## ileS (Isoleucine--tRNA ligase), Helicobacter pylori

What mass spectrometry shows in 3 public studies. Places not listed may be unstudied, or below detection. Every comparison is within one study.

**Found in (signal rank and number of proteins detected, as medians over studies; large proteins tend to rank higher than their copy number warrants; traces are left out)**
cultured cells | #230 of 1100 (3 studies, 97 to 360)

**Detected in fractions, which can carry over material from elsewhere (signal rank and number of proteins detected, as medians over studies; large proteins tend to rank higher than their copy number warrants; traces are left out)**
cultured cells, shaving supernatant | #35 of 800 (1 study)

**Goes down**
trypsin shaving vs no trypsin, 10 min, unfixed cells [shaving supernatant of live Helicobacter pylori strain J99 cells]: 1.8× (n=4)
trypsin shaving vs no trypsin, 20 min, unfixed cells [shaving supernatant of live Helicobacter pylori strain J99 cells]: 1.7× (n=4)
trypsin shaving vs no trypsin, 30 min, unfixed cells [shaving supernatant of live Helicobacter pylori strain J99 cells]: 1.9× (n=4)